Ccdc184 (Coiled-coil domain-containing protein 184) in Rattus norvegicus

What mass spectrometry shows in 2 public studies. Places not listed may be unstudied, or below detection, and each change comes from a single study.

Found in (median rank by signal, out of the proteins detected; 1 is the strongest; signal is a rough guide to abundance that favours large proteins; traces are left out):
spinal cord — #4500 of 7100 (1 study)

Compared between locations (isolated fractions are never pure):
femoral bone tissue of rats | defect callus with scaffold vs contralateral bone, non-diabetic rats, 21 days | 2.9-fold higher (n=4)
femoral bone tissue of rats | defect callus with scaffold vs contralateral bone, diabetic rats, 21 days | 4.2-fold higher (n=4)